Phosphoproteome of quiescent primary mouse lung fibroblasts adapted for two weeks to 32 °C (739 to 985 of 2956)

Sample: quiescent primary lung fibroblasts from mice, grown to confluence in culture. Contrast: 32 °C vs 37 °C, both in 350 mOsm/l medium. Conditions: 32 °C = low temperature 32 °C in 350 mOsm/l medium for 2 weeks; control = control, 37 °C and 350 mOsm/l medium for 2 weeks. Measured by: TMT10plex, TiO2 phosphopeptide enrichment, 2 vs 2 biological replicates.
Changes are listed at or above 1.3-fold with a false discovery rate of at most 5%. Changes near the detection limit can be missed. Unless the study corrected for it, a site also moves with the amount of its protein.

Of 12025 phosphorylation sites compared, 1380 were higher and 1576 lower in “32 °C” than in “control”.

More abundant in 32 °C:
gene name,residue,accession,fold change,q
Akap13,S2308,E9Q394,1.7x,0.03
Ablim1,S738,Q8K4G5,1.7x,0.01
Lox,T100,P28301,1.7x,0.01
Dbn1,S344,Q9QXS6,1.7x,0.03
Pard3b,S338,Q9CSB4,1.7x,0.02
Maged2,S101,Q99PB4,1.7x,0.01
Shroom3,S1484,Q9QXN0,1.7x,0.009
Plec,S4625,Q9QXS1,1.7x,0.02
Ppfia1,S754,B2RXW8,1.7x,0.01
Zbtb7a,S331,O88939,1.7x,0.009
Tbc1d10b,S673,Q8BHL3,1.7x,0.01
Med13l,S918,Q6JPI3,1.7x,0.01
Slc9a1,S790,Q61165,1.7x,0.009
Sos1,S1196,Q62245,1.7x,0.04
Lima1,S488,Q9ERG0,1.7x,0.01
Zhx1,S647,P70121,1.7x,0.02
Prag1,S885,Q571I4,1.7x,0.02
Strn,S245,O55106,1.7x,0.009
Ppp4r1,S482,Q8K2V1,1.7x,0.02
Micall2,S123,Q3TN34,1.7x,0.03
Limd1,S308,Q9QXD8,1.7x,0.04
CR2,S29 and/or T36 and/or Y40,Q6LAP4,1.7x,0.03
Prrc2a,T782,Q7TSC1,1.7x,0.02
Samd14,S108,Q8K070,1.7x,0.01
Sipa1l3,S94,G3X9J0,1.7x,0.02
2900026A02Rik,S1331,A0A1B0GR85,1.7x,0.01
Iqce,S322,Q6PCQ0,1.7x,0.01
Znhit6,S39,Q3UFB2,1.7x,0.02
Tns1,S1054,E9Q0S6,1.7x,0.02
Rsf1,S1281,E9PWW9,1.7x,0.01
Synpo,T69,Q8CC35,1.7x,0.03
Anks3,S369,Q9CZK6,1.7x,0.01
Sash1,S692,P59808,1.7x,0.02
Svil,S960,Q8K4L3,1.7x,0.01
Nfix,S268,P70257,1.7x,0.02
Synrg,S998 and/or T1008,Q5SV85,1.7x,0.01
Pcyt1b,S315 and/or S319,Q811Q9,1.7x,0.02
Palmd,T270,Q9JHU2,1.7x,0.02
Dcaf8,S135,Q8N7N5,1.7x,0.01
Dpysl3,T514,Q62188,1.7x,0.01
Pcyt1a,S315 and/or S319,P49586,1.7x,0.01
Crocc,T494 and/or T496,Q8CJ40,1.7x,0.04
Samd4b,S278,Q80XS6,1.7x,0.02
Bag6,S1139,Q9Z1R2,1.7x,0.01
Selenon,S13,D3Z2R5,1.7x,0.04
Cobll1,S1028,Q3UMF0,1.7x,0.009
Fam83h,S1030,Q148V8,1.7x,0.02
Map1a,S2066,Q9QYR6,1.7x,0.01
Pdcl,S25,Q9DBX2,1.7x,0.01
Mylk,S802,Q6PDN3,1.7x,0.01
Ndrg3,S352,Q9QYF9,1.7x,0.01
Ankib1,S738,Q6ZPS6,1.7x,0.02
Nelfb,S557,Q8C4Y3,1.7x,0.04
Crtc2,S612,Q3U182,1.7x,0.01
Peak1,T1141,Q69Z38,1.7x,0.009
Zfhx3,S2634,Q61329,1.7x,0.01
Zfc3h1,S952,B2RT41,1.7x,0.01
Sirt2,S25,Q8VDQ8,1.7x,0.009
Ttc7,S648,D3Z0R8,1.7x,0.01
Nucb1,S368,Q02819,1.7x,0.01
Fbxw9,S51,F8VPX2,1.7x,0.03
Nhsl3,S402,A2A7S8,1.7x,0.01
Peak1,S1203,Q69Z38,1.7x,0.02
Atxn1l,T328,P0C7T6,1.7x,0.02
Cacnb3,S152,P54285,1.7x,0.01
Micall2,S150,Q3TN34,1.7x,0.01
Pdlim2,S143,Q8R1G6,1.7x,0.01
Snrk,S569,Q8VDU5,1.7x,0.01
Fam83h,S841,Q148V8,1.7x,0.02
Acin1,S661,Q9JIX8,1.7x,0.02
Pi4ka,S268,E9Q3L2,1.7x,0.01
Map1a,S1634,Q9QYR6,1.7x,0.02
Map3k7,S393,Q62073,1.7x,0.01
Lsp1,S168,P19973,1.7x,0.01
Dse,S797,Q8BLI4,1.7x,0.03
Htt,S409,P42859,1.7x,0.01
Arhgap35,S1136,Q91YM2,1.7x,0.02
Ncor2,S1220,Q9WU42,1.7x,0.02
Ctnnal1,S537,O88327,1.7x,0.02
Cic,S807,Q924A2,1.7x,0.03
Nsd1,S380 and/or S383,O88491,1.7x,0.02
Cacna1a,S2303,P97445,1.7x,0.03
Cttnbp2nl,S484,Q99LJ0,1.7x,0.009
Lsp1,S180,P19973,1.7x,0.01
Nkapd1,S185,D3Z5E5,1.7x,0.02
Map4k4,S629,P97820,1.7x,0.02
Kat7,S59,Q5SVQ0,1.7x,0.01
Nufip2,S113,Q5F2E7,1.7x,0.04
Dnmt3a,S102,O88508,1.7x,0.02
Smarcc2,S286,Q6PDG5,1.7x,0.02
Ccdc102a,S28,Q3TMW1,1.7x,0.01
Pcm1,S68,Q9R0L6,1.7x,0.02
Naca,S1285,P70670,1.7x,0.01
Trappc12,S309,Q8K2L8,1.7x,0.01
Stim1,S668,P70302,1.7x,0.01
Piezo1,S1385,E2JF22,1.7x,0.01
Lsp1,S184,P19973,1.7x,0.01
Slc45a4,S408,Q0P5V9,1.7x,0.01
Micall1,S647,Q8BGT6,1.7x,0.01
Peak1,S1206,Q69Z38,1.7x,0.02
Aktip,S30,Q64362,1.7x,0.02
Akap11,S854,E9Q777,1.7x,0.01
Olfml2b,S258,Q3V1G4,1.7x,0.02
Erbb2ip,S1324,B2RUK2,1.7x,0.01
N4bp2l2,S35,Q8JZS6,1.7x,0.01
Cdc42bpa,S1680,Q3UU96,1.7x,0.03
Eif5b,S591,Q05D44,1.7x,0.05
Cacna1a,S2318,P97445,1.7x,0.03
Ppp1ca,S2,P62137,1.7x,0.02
Cic,S2284,Q924A2,1.7x,0.01
Tango6,S561,Q8C3S2,1.7x,0.009
Psmd9,S128,Q9CR00,1.7x,0.01
Smg5,S537,Q6ZPY2,1.7x,0.02
Sbno1,T684 and/or S695,Q689Z5,1.7x,0.02
Pcbp2,S185,Q61990,1.7x,0.01
Eif4g2,T507,Q62448,1.7x,0.01
Palm,S124,Q9Z0P4,1.7x,0.009
Cd2bp2,S49,Q9CWK3,1.7x,0.03
Ahnak,S94,E9Q616,1.7x,0.01
Ash1l,S2869,Q99MY8,1.7x,0.02
Fxyd1,S83,Q9Z239,1.7x,0.01
Akap13,S2692,E9Q394,1.7x,0.03
Fbxw8,S86,Q8BIA4,1.7x,0.01

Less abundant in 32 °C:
gene,residue,protein id,fold change,q
Bzw1,S12,Q9CQC6,2.1x,0.02
Pebp1,S52,P70296,2.1x,0.008
Des,S31,P31001,2.1x,0.007
Lpin1,S328,Q91ZP3,2.1x,0.02
Flna,S1010,Q8BTM8,2.1x,0.008
Mepce,S126,Q8K3A9,2.1x,0.02
Bnip3l,S165,Q9Z2F7,2.1x,0.01
Srsf1,S242,Q6PDM2,2.1x,0.01
Nes,S728,Q6P5H2,2.1x,0.01
N4bp1,T241,Q6A037,2.1x,0.01
Spag9,T220,Q58A65,2.1x,0.01
Eif4h,S21,Q9WUK2,2.1x,0.007
Ube3a,S8,O08759,2.1x,0.01
Lima1,S735,Q9ERG0,2.1x,0.01
Copa,S402,Q8CIE6,2.1x,0.02
Peg10,S30,Q7TN75,2.1x,0.007
Hnrnpa0,S88,Q9CX86,2.1x,0.02
Bltp1,S3653,A2AAE1,2x,0.03
Slc9a1,S730,Q61165,2x,0.007
Eif2d,S241,Q61211,2x,0.008
Brd4,S602,Q9ESU6,2x,0.02
Hnrnpa3,S43,Q8BG05,2x,0.009
Crk,S96,Q64010,2x,0.04
Mast4,S1819,Q811L6,2x,0.008
Hnrnpa2b1,S102,O88569,2x,0.03
Pdlim5,S588,Q8CI51,2x,0.03
Srrm2,T2689 and/or S2691,Q8BTI8,2x,0.03
Npm1,S70,Q61937,2x,0.02
Tbc1d17,S20,Q8BYH7,2x,0.01
Arid4b,S105,A2CG63,2x,0.03
Apool,S219,Q78IK4,2x,0.02
Anln,S653,Q8K298,2x,0.02
Srpk2,S489,O54781,2x,0.007
Ubr5,S1543,Q80TP3,2x,0.02
Phactr4,T146,Q501J7,2x,0.01
Cavin3,S56,Q91VJ2,2x,0.01
Tbx2,S360,Q60707,2x,0.02
Ckap4,S26,Q8BMK4,2x,0.04
Scrib,S1284,Q80U72,2x,0.007
Rps3,T221,P62908,2x,0.007
Mapk1,Y185,P63085,2x,0.007
Hsp90aa1,S252,P07901,2x,0.04
Pnn,S96,O35691,2x,0.03
Uaca,T282,Q8CGB3,2x,0.03
Ahnak,S178,E9Q616,2x,0.009
Thrap3,S619,Q569Z6,2x,0.01
Nuf2,S247,Q99P69,2x,0.01
Jun,S63,P05627,2x,0.01
Nes,S570,Q6P5H2,2x,0.02
Irf2bpl,S313,Q8K3X4,2x,0.02
Pfkfb3,S478,A2AUP3,2x,0.02
Atg2b,T398,Q80XK6,2x,0.02
Pdlim5,S137,Q8CI51,2x,0.02
Ccar2,S625 and/or S626,Q8VDP4,2x,0.02
Nsfl1c,S114,Q9CZ44,2x,0.05
Rpl8,S14,P62918,2x,0.03
R3hdm2,S263,Q80TM6,2x,0.04
Nck1,Y105,Q99M51,2x,0.01
Gtse1,S139,Q8R080,2x,0.03
Nop2,S59,Q922K7,2x,0.01
Rbbp6,S1053,P97868,2x,0.04
Phldb1,S491,Q6PDH0,2x,0.04
Ncam1,S774,P13595,2x,0.008
Uba6,S743,Q8C7R4,2x,0.03
C3,S671,P01027,2x,0.01
Cds2,S20,Q99L43,2x,0.02
Mprip,S502,P97434,2x,0.02
Bri3bp,S250,Q8BXV2,2x,0.01
Atxn2l,S687,Q7TQH0,2x,0.03
Cep170,T912,Q6A065,2x,0.03
Tbc1d1,S621,Q60949,2x,0.02
Spg20,S126,Q3TVW1,2x,0.01
Phf2,S899,Q9WTU0,2x,0.02
Bag2,S73,Q91YN9,2x,0.008
Eps15l1,S49,Q60902,2x,0.02
Tsc22d2,T195,E9Q7M2,2x,0.01
Tardbp,S183,Q921F2,2x,0.02
Naa10,S108,Q9QY36,2x,0.03
Znf652,S196,Q5DU09,2x,0.03
Map2k4,S88,P47809,2x,0.009
Rsf1,S350,E9PWW9,2x,0.03
Spp1,S183,P10923,2x,0.007
Atg2b,S379,Q80XK6,2x,0.01
Fam65b,S557,A6PW28,2x,0.02
F11r,S285,O88792,2x,0.009
Phldb1,S223,Q6PDH0,2x,0.007
Sec16a,S1323,E9QAT4,2x,0.02
Cbx1,S89,P83917,2x,0.04
Sec61a1,S408,P61620,2x,0.03
Slc38a1,T54,Q8K2P7,2x,0.03
Srrm2,S875,Q8BTI8,2x,0.008
Bclaf1,S153,Q8K019,2x,0.01
Def6,S597,Q8C2K1,2x,0.02
Ppp1r13l,S291,Q5I1X5,2x,0.02
Ncoa4,S583,Q5U4H9,2x,0.01
Ppp1r12a,T508,Q9DBR7,2x,0.01
Gys1,S672,Q9Z1E4,2x,0.007
Atf2,S72,P16951,2x,0.007
Raph1,S1027,F2Z3U3,2x,0.01
Slc7a6os,S156,Q7TPE5,2x,0.01
Hsp90b1,S306,P08113,2x,0.03
Hsp90b1,S172,P08113,2x,0.01
Hsp90b1,S169,P08113,2x,0.02
Cdkn2aip,S124,Q8BI72,2x,0.009
Fkbp7,S206,O54998,1.9x,0.01
Stbd1,S179,Q8C7E7,1.9x,0.01
Mybbp1a,S1323,Q7TPV4,1.9x,0.04
Akt1s1,T247,Q9D1F4,1.9x,0.02
Thbd,S559,P15306,1.9x,0.01
Spp1,S228,P10923,1.9x,0.02
Znf652,T103 and/or S110,Q5DU09,1.9x,0.01
Sptan1,S1031,P16546,1.9x,0.01
Bbx,S159,Q8VBW5,1.9x,0.009
Ppp1r12b,S849,Q8BG95,1.9x,0.02
Msn,S407,P26041,1.9x,0.009
Proser2,S185 and/or S187,Q8C5R2,1.9x,0.01
Spag9,S1188,Q58A65,1.9x,0.02
Rpl12,T128,P35979,1.9x,0.02
Map1b,S1508,P14873,1.9x,0.02
Gigyf2,S30,Q6Y7W8,1.9x,0.008
Rai14,S242,Q9EP71,1.9x,0.02
Patl1,T194,Q3TC46,1.9x,0.02
Tpi1,S212,P17751,1.9x,0.008
2900026A02Rik,S1328,A0A1B0GR85,1.9x,0.01